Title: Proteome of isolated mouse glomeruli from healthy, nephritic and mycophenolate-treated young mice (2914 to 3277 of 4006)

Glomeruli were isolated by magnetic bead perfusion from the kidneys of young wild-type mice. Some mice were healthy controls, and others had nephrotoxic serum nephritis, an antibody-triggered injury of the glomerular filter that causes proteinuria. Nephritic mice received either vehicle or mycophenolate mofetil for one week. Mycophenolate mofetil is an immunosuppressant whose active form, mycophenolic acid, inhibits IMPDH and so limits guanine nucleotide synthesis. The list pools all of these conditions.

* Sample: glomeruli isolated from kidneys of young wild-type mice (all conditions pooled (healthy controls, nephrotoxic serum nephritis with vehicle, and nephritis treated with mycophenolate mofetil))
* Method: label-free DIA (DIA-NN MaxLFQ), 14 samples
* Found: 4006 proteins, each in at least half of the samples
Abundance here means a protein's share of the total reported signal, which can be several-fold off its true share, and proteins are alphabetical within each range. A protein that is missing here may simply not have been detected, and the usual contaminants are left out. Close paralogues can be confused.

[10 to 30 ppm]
* Abcb6 (ATP-binding cassette sub-family B member 6)
* Ablim1 (Actin-binding LIM protein 1)
* Acaa1a (3-ketoacyl-CoA thiolase A, peroxisomal)
* Acaca (Acetyl-CoA carboxylase 1)
* Adarb1 (Double-stranded RNA-specific editase 1)
* Ado (2-aminoethanethiol dioxygenase)
* Afap1 (Actin filament-associated protein 1)
* Afg2a (ATPase family gene 2 protein homolog A)
* Agpat4 (1-acyl-sn-glycerol-3-phosphate acyltransferase delta)
* Akap8 (A-kinase anchor protein 8)
* Alg2 (Alpha-1,3/1,6-mannosyltransferase ALG2)
* Alg9 (Alpha-1,2-mannosyltransferase ALG9)
* Amacr (Alpha-methylacyl-CoA racemase)
* Ankrd44 (Serine/threonine-protein phosphatase 6 regulatory ankyrin repeat subunit B)
* Arfrp1 (ADP-ribosylation factor-related protein 1)
* Arhgap31 (Rho GTPase-activating protein 31)
* Arhgef18 (Rho guanine nucleotide exchange factor 18)
* Arpc5l (Actin-related protein 2/3 complex subunit 5-like protein)
* Aspn (Asporin)
* Atp1a2 (Sodium/potassium-transporting ATPase subunit alpha-2)
* Babam1 (BRISC and BRCA1-A complex member 1)
* Babam2 (BRISC and BRCA1-A complex member 2)
* Bak1 (Bcl-2 homologous antagonist/killer)
* Bcr (Breakpoint cluster region protein)
* Brcc3 (Lys-63-specific deubiquitinase BRCC36)
* Brd1 (Bromodomain-containing protein 1)
* Brd2 (Bromodomain-containing protein 2)
* Bub3 (Mitotic checkpoint protein BUB3)
* Bzw2 (eIF5-mimic protein 1)
* C2cd5 (C2 domain-containing protein 5)
* Casp8 (Caspase-8)
* Cc2d1b (Coiled-coil and C2 domain-containing protein 1B)
* Cdc40 (Pre-mRNA-processing factor 17)
* Cdc73 (Parafibromin)
* Cdhr2 (Cadherin-related family member 2)
* Cenpc (Centromere protein C)
* Cep135 (Centrosomal protein of 135 kDa)
* Cert1 (Ceramide transfer protein)
* Ces1c (Carboxylesterase 1C)
* Cfdp1 (Craniofacial development protein 1)
* Chil3 (Chitinase-like protein 3)
* Chlsn (Cholesin)
* Clmn (Calmin)
* Cluh (Clustered mitochondria protein homolog)
* Cnot3 (CCR4-NOT transcription complex subunit 3)
* Cnot9 (CCR4-NOT transcription complex subunit 9)
* Coasy (Bifunctional coenzyme A synthase)
* Cog5 (Conserved oligomeric Golgi complex subunit 5)
* Col6a5 (Collagen alpha-5(VI) chain)
* Colec12 (Collectin-12)
* Cops4 (COP9 signalosome complex subunit 4)
* Cops8 (COP9 signalosome complex subunit 8)
* Coro7 (Coronin-7)
* Cpne8 (Copine-8)
* Cpox (Oxygen-dependent coproporphyrinogen-III oxidase, mitochondrial)
* Creld2 (Protein disulfide isomerase Creld2)
* Crnkl1 (Crooked neck-like protein 1)
* Csnk2a1 (Casein kinase II subunit alpha)
* Cstf2 (Cleavage stimulation factor subunit 2)
* Ctbp1 (C-terminal-binding protein 1)
* Ctbp2 (C-terminal-binding protein 2)
* Ctnnal1 (Alpha-catulin)
* Ctr9 (RNA polymerase-associated protein CTR9 homolog)
* Cwc22 (Pre-mRNA-splicing factor CWC22 homolog)
* Cwh43 (PGAP2-interacting protein)
* Cyp27a1 (Sterol 26-hydroxylase, mitochondrial)
* Cyrib (CYFIP-related Rac1 interactor B)
* Dars2 (Aspartate--tRNA ligase, mitochondrial)
* Ddx47 (Probable ATP-dependent RNA helicase DDX47)
* Decr2 (Peroxisomal 2,4-dienoyl-CoA reductase [(3E)-enoyl-CoA-producing])
* Dennd10 (DENN domain-containing protein 10)
* Dgkz (Diacylglycerol kinase zeta)
* Dhcr7 (7-dehydrocholesterol reductase)
* Dhtkd1 (2-oxoadipate dehydrogenase complex component E1)
* Dlc1 (Rho GTPase-activating protein 7)
* Dnajb12 (DnaJ homolog subfamily B member 12)
* Dnajb4 (DnaJ homolog subfamily B member 4)
* Dnajb6 (DnaJ homolog subfamily B member 6)
* Dnajc28 (DnaJ homolog subfamily C member 28)
* Dnpep (Aspartyl aminopeptidase)
* Edc4 (Enhancer of mRNA-decapping protein 4)
* Efemp2 (EGF-containing fibulin-like extracellular matrix protein 2)
* Eif4h (Eukaryotic translation initiation factor 4H)
* Eif5a (Eukaryotic translation initiation factor 5A-1)
* Elf1 (ETS-related transcription factor Elf-1)
* Eml3 (Echinoderm microtubule-associated protein-like 3)
* Eml4 (Echinoderm microtubule-associated protein-like 4)
* Emx1 (Homeobox protein EMX1)
* Eogt (EGF domain-specific O-linked N-acetylglucosamine transferase)
* Ephb2 (Ephrin type-B receptor 2)
* Epn2 (Epsin-2)
* Erbb2 (Receptor tyrosine-protein kinase erbB-2)
* Exoc6b (Exocyst complex component 6B)
* Faf1 (FAS-associated factor 1)
* Fbxl20 (F-box/LRR-repeat protein 20)
* Fcn1 (Ficolin-1)
* Fen1 (Flap endonuclease 1)
* Fgd5 (FYVE, RhoGEF and PH domain-containing protein 5)
* Fip1l1 (Pre-mRNA 3'-end-processing factor FIP1)
* Fkbp10 (Peptidyl-prolyl cis-trans isomerase FKBP10)
* Fkbp11 (Peptidyl-prolyl cis-trans isomerase FKBP11)
* Fkbp15 (FK506-binding protein 15)
* Frem1 (FRAS1-related extracellular matrix protein 1)
* Fut8 (Alpha-(1,6)-fucosyltransferase)
* Fzd1 (Frizzled-1)
* Gcc2 (GRIP and coiled-coil domain-containing protein 2)
* Gfm2 (Ribosome-releasing factor 2, mitochondrial)
* Glb1l (Beta-galactosidase-1-like protein)
* Glul (Glutamine synthetase)
* Gmds (GDP-mannose 4,6 dehydratase)
* Gnaz (Guanine nucleotide-binding protein G(z) subunit alpha)
* Gnl3 (Guanine nucleotide-binding protein-like 3)
* Golga5 (Golgin subfamily A member 5)
* Golph3l (Golgi phosphoprotein 3-like)
* Grsf1 (G-rich sequence factor 1)
* Gsk3a (Glycogen synthase kinase-3 alpha)
* Gstm2 (Glutathione S-transferase Mu 2)
* Gtf3c5 (General transcription factor 3C polypeptide 5)
* Gtpbp1 (GTP-binding protein 1)
* H2-K1 (H-2 class I histocompatibility antigen, K-B alpha chain)
* Hax1 (HCLS1-associated protein X-1)
* Hccs (Holocytochrome c-type synthase)
* Hecw2 (E3 ubiquitin-protein ligase HECW2)
* Hnrnpll (Heterogeneous nuclear ribonucleoprotein L-like)
* Htatsf1 (17S U2 SnRNP complex component HTATSF1)
* Iap (IgE-binding protein)
* Ifi203 (Interferon-activable protein 203)
* Ikbip (Inhibitor of nuclear factor kappa-B kinase-interacting protein)
* Ilkap (Integrin-linked kinase-associated serine/threonine phosphatase 2C)
* Inpp5b (Type II inositol 1,4,5-trisphosphate 5-phosphatase)
* Ints1 (Integrator complex subunit 1)
* Ints12 (Integrator complex subunit 12)
* Iqsec1 (IQ motif and SEC7 domain-containing protein 1)
* Irag1 (Inositol 1,4,5-triphosphate receptor associated 1)
* Irf2bpl (Probable E3 ubiquitin-protein ligase IRF2BPL)
* Itga2b (Integrin alpha-IIb)
* Itga7 (Integrin alpha-7)
* Itgb2 (Integrin beta-2)
* Itgb3 (Integrin beta-3)
* Ivns1abp (Influenza virus NS1A-binding protein homolog)
* Jcad (Junctional cadherin 5-associated protein)
* Kcnj16 (Inward rectifier potassium channel 16)
* Kcp (Kielin/chordin-like protein)
* Kdm3b (Lysine-specific demethylase 3B)
* Kif14 (Kinesin-like protein KIF14)
* Kif1c (Kinesin-like protein KIF1C)
* Kl (Klotho)
* Lamtor3 (Ragulator complex protein LAMTOR3)
* Lclat1 (Lysocardiolipin acyltransferase 1)
* Lig3 (DNA ligase 3)
* Lrrc8d (Volume-regulated anion channel subunit LRRC8D)
* Lsm4 (U6 snRNA-associated Sm-like protein LSm4)
* Ltbp1 (Latent-transforming growth factor beta-binding protein 1)
* Luzp1 (Leucine zipper protein 1)
* Macrod1 (ADP-ribose glycohydrolase MACROD1)
* Mad1l1 (Mitotic spindle assembly checkpoint protein MAD1)
* Mamdc2 (MAM domain-containing protein 2)
* Man1a2 (Mannosyl-oligosaccharide 1,2-alpha-mannosidase IB)
* Man2b1 (Lysosomal alpha-mannosidase)
* Map4k5 (Mitogen-activated protein kinase kinase kinase kinase 5)
* Mapre3 (Microtubule-associated protein RP/EB family member 3)
* Mat2b (Methionine adenosyltransferase 2 subunit beta)
* Mavs (Mitochondrial antiviral-signaling protein)
* Mbl1 (Mannose-binding protein A)
* Mboat7 (Membrane-bound acylglycerophosphatidylinositol O-acyltransferase MBOAT7)
* Mcee (Methylmalonyl-CoA epimerase, mitochondrial)
* Mcm5 (DNA replication licensing factor MCM5)
* Med14 (Mediator of RNA polymerase II transcription subunit 14)
* Mfap2 (Microfibrillar-associated protein 2)
* Mgat5 (Alpha-1,6-mannosylglycoprotein 6-beta-N-acetylglucosaminyltransferase A)
* Mib1 (E3 ubiquitin-protein ligase MIB1)
* Mindy1 (Ubiquitin carboxyl-terminal hydrolase MINDY-1)
* Miox (Inositol oxygenase)
* Mipep (Mitochondrial intermediate peptidase)
* Mocs1 (Molybdenum cofactor biosynthesis protein 1)
* Mon2 (Protein MON2 homolog)
* Mpi (Mannose-6-phosphate isomerase)
* Mrpl15 (Large ribosomal subunit protein uL15m)
* Mrpl22 (Large ribosomal subunit protein uL22m)
* Mrps10 (Small ribosomal subunit protein uS10m)
* Mrps9 (Small ribosomal subunit protein uS9m)
* Msrb2 (Methionine-R-sulfoxide reductase B2, mitochondrial)
* Muc1 (Mucin-1)
* Mul1 (Mitochondrial ubiquitin ligase activator of NFKB 1)
* Mybpc2 (Myosin-binding protein C, fast-type)
* Mycbp2 (E3 ubiquitin-protein ligase MYCBP2)
* Myg1 (MYG1 exonuclease)
* Myl3 (Myosin light chain 3)
* Myo10 (Unconventional myosin-X)
* Myo19 (Unconventional myosin-XIX)
* Myo7a (Unconventional myosin-VIIa)
* Myzap (Myocardial zonula adherens protein)
* Napsa (Napsin-A)
* Nars2 (Asparaginyl-tRNA synthetase)
* Ndc1 (Nucleoporin NDC1)
* Ndrg3 (Protein NDRG3)
* Nek9 (Serine/threonine-protein kinase Nek9)
* Nemf (Ribosome quality control complex subunit NEMF)
* Nenf (Neudesin)
* Nf1 (Neurofibromin)
* Ngly1 (Peptide-N(4)-(N-acetyl-beta-glucosaminyl)asparagine amidase)
* Ngp (Neutrophilic granule protein)
* Nhlrc2 (NHL repeat-containing protein 2)
* Nipbl (Nipped-B-like protein)
* Nlrx1 (NLR family member X1)
* Nova1 (RNA-binding protein Nova-1)
* Npepl1 (Probable aminopeptidase NPEPL1)
* Npr3 (Atrial natriuretic peptide receptor 3)
* Nsd3 (Histone-lysine N-methyltransferase NSD3)
* Nudt16l1 (Tudor-interacting repair regulator protein)
* Nvl (Nuclear valosin-containing protein-like)
* Odr4 (Protein odr-4 homolog)
* Ogfr (Opioid growth factor receptor)
* Os9 (Protein OS-9)
* Osbpl9 (Oxysterol-binding protein-related protein 9)
* P2rx7 (P2X purinoceptor 7)
* P4ha2 (Prolyl 4-hydroxylase subunit alpha-2)
* Pald1 (Paladin)
* Parl (Presenilin-associated rhomboid-like protein, mitochondrial)
* Parp2 (Poly [ADP-ribose] polymerase 2)
* Parp9 (Protein mono-ADP-ribosyltransferase PARP9)
* Pcbd1 (Pterin-4-alpha-carbinolamine dehydratase)
* Pdcd11 (Protein RRP5 homolog)
* Pdcd5 (Programmed cell death protein 5)
* Pdcd6 (Programmed cell death protein 6)
* Pdlim1 (PDZ and LIM domain protein 1)
* Pes1 (Pescadillo homolog)
* Pex14 (Peroxisomal membrane protein PEX14)
* Pfas (Phosphoribosylformylglycinamidine synthase)
* Pfkp (ATP-dependent 6-phosphofructokinase, platelet type)
* Phyh (Phytanoyl-CoA dioxygenase, peroxisomal)
* Pip4k2c (Phosphatidylinositol 5-phosphate 4-kinase type-2 gamma)
* Pitpna (Phosphatidylinositol transfer protein alpha isoform)
* Plbd2 (Putative phospholipase B-like 2)
* Plekha6 (Pleckstrin homology domain-containing family A member 6)
* Plin3 (Perilipin-3)
* Pml (Protein PML)
* Pnpla6 (Patatin-like phospholipase domain-containing protein 6)
* Poldip3 (Polymerase delta-interacting protein 3)
* Ppfibp1 (Liprin-beta-1)
* Ppil1 (Peptidyl-prolyl cis-trans isomerase-like 1)
* Ppil2 (RING-type E3 ubiquitin-protein ligase PPIL2)
* Ppm1a (Protein phosphatase 1A)
* Ppp2r5e (Serine/threonine-protein phosphatase 2A 56 kDa regulatory subunit epsilon isoform)
* Ppp6r3 (Serine/threonine-protein phosphatase 6 regulatory subunit 3)
* Prep (Prolyl endopeptidase)
* Prex2 (Phosphatidylinositol 3,4,5-trisphosphate-dependent Rac exchanger 2 protein)
* Prkcd (Protein kinase C delta type)
* Prkrip1 (PRKR-interacting protein 1)
* Prpf38a (Pre-mRNA-splicing factor 38A)
* Psmb1 (Proteasome subunit beta type-1)
* Psmb2 (Proteasome subunit beta type-2)
* Psmb8 (Proteasome subunit beta type-8)
* Psmd4 (26S proteasome non-ATPase regulatory subunit 4)
* Psmd5 (26S proteasome non-ATPase regulatory subunit 5)
* Psme3 (Proteasome activator complex subunit 3)
* Ptcd2 (Pentatricopeptide repeat-containing protein 2, mitochondrial)
* Ptgr2 (Prostaglandin reductase 2)
* Ptp4a2 (Protein tyrosine phosphatase type IVA 2)
* Ptpmt1 (Phosphatidylglycerophosphatase and protein-tyrosine phosphatase 1)
* Ptpn23 (Tyrosine-protein phosphatase non-receptor type 23)
* Ptpn6 (Tyrosine-protein phosphatase non-receptor type 6)
* Ptprj (Receptor-type tyrosine-protein phosphatase eta)
* Pycr2 (Pyrroline-5-carboxylate reductase 2)
* Pygm (Glycogen phosphorylase, muscle form)
* Q8K039 (Uncharacterized protein KIAA1143 homolog)
* Q99KU6 (Bombesin receptor-activated protein C6orf89 homolog)
* Qsox2 (Sulfhydryl oxidase 2)
* Rab34 (Ras-related protein Rab-34)
* Rbbp5 (Retinoblastoma-binding protein 5)
* Rbm15 (RNA-binding protein 15)
* Rbm3 (RNA-binding protein 3)
* Retsat (All-trans-retinol 13,14-reductase)
* Rhpn1 (Rhophilin-1)
* Rilpl1 (RILP-like protein 1)
* Rnf114 (E3 ubiquitin-protein ligase RNF114)
* Rnf20 (E3 ubiquitin-protein ligase BRE1A)
* Rnpep (Aminopeptidase B)
* Rpa1 (Replication protein A 70 kDa DNA-binding subunit)
* Rraga (Ras-related GTP-binding protein A)
* RtcA (RNA 3'-terminal phosphate cyclase)
* Rufy1 (RUN and FYVE domain-containing protein 1)
* Sbds (Ribosome maturation protein SBDS)
* Sbf2 (Myotubularin-related protein 13)
* Scarf2 (Scavenger receptor class F member 2)
* Sec11a (Signal peptidase complex catalytic subunit SEC11A)
* Sec16a (Protein transport protein Sec16A)
* Senp7 (Sentrin-specific protease 7)
* Shroom2 (Protein Shroom2)
* Shroom4 (Protein Shroom4)
* Sidt2 (SID1 transmembrane family member 2)
* Sipa1l2 (Signal-induced proliferation-associated 1-like protein 2)
* Slc12a6 (Solute carrier family 12 member 6)
* Slc17a5 (Sialin)
* Slc1a5 (Neutral amino acid transporter B(0))
* Slc25a16 (Solute carrier family 25 member 16)
* Slc25a19 (Mitochondrial thiamine pyrophosphate carrier)
* Slc25a32 (Solute carrier family 25 member 32)
* Slc39a3 (Zinc transporter ZIP3)
* Slc5a10 (Sodium/mannose cotransporter SLC5A10)
* Smap1 (Stromal membrane-associated protein 1)
* Smap2 (Stromal membrane-associated protein 2)
* Snx13 (Sorting nexin-13)
* Soat1 (Sterol O-acyltransferase 1)
* Sostdc1 (Sclerostin domain-containing protein 1)
* Specc1l (Cytospin-A)
* Srbd1 (S1 RNA-binding domain-containing protein 1)
* Srgap2 (SLIT-ROBO Rho GTPase-activating protein 2)
* St14 (Suppressor of tumorigenicity 14 protein homolog)
* Stag1 (Cohesin subunit SA-1)
* Stat5b (Signal transducer and activator of transcription 5B)
* Stim1 (Stromal interaction molecule 1)
* Stk10 (Serine/threonine-protein kinase 10)
* Stx17 (Syntaxin-17)
* Suco (SUN domain-containing ossification factor)
* Syne2 (Nesprin-2)
* Tacstd2 (Tumor-associated calcium signal transducer 2)
* Taok1 (Serine/threonine-protein kinase TAO1)
* Tap1 (Antigen peptide transporter 1)
* Tbc1d1 (TBC1 domain family member 1)
* Tbcc (Tubulin-specific chaperone C)
* Tbk1 (Serine/threonine-protein kinase TBK1)
* Tex2 (Testis-expressed protein 2)
* Thnsl2 (Threonine synthase-like 2)
* Thumpd1 (THUMP domain-containing protein 1)
* Tlr4 (Toll-like receptor 4)
* Tm9sf1 (Transmembrane 9 superfamily member 1)
* Tmed2 (Transmembrane emp24 domain-containing protein 2)
* Tmem63a (Mechanosensitive cation channel TMEM63A)
* Tmem67 (Meckelin)
* Tmem70 (Transmembrane protein 70, mitochondrial)
* Tmem9b (Transmembrane protein 9B)
* Tp53bp1 (TP53-binding protein 1)
* Tpcn1 (Two pore calcium channel protein 1)
* Trappc1 (Trafficking protein particle complex subunit 1)
* Trappc9 (Trafficking protein particle complex subunit 9)
* Trim47 (E3 ubiquitin-protein ligase TRIM47)
* Trio (Triple functional domain protein)
* Ttc7a (Tetratricopeptide repeat protein 7A)
* Ube2o ((E3-independent) E2 ubiquitin-conjugating enzyme UBE2O)
* Ube3a (Ubiquitin-protein ligase E3A)
* Uck1 (Uridine-cytidine kinase 1)
* Ushbp1 (Harmonin-binding protein USHBP1)
* Utp15 (U3 small nucleolar RNA-associated protein 15 homolog)
* Vps18 (Vacuolar protein sorting-associated protein 18 homolog)
* Vps33a (Vacuolar protein sorting-associated protein 33A)
* Vps45 (Vacuolar protein sorting-associated protein 45)
* Vps53 (Vacuolar protein sorting-associated protein 53 homolog)
* Vps8 (Vacuolar protein sorting-associated protein 8 homolog)
* Vsig10 (V-set and immunoglobulin domain-containing protein 10)
* Vta1 (Vacuolar protein sorting-associated protein VTA1 homolog)
* Washc1 (WASH complex subunit 1)
* Wdr33 (pre-mRNA 3' end processing protein WDR33)
* Wdr75 (WD repeat-containing protein 75)
* Xpo5 (Exportin-5)
* Xrcc6 (X-ray repair cross-complementing protein 6)
* Zc3h14 (Zinc finger CCCH domain-containing protein 14)
* Zc3h4 (Zinc finger CCCH domain-containing protein 4)
* Zdhhc13 (Palmitoyltransferase ZDHHC13)
* Zdhhc20 (Palmitoyltransferase ZDHHC20)
* Zeb1 (Zinc finger E-box-binding homeobox 1)
* Zkscan1 (Zinc finger protein with KRAB and SCAN domains 1)
* Znf185 (Zinc finger protein 185)
* Znf326 (DBIRD complex subunit ZNF326)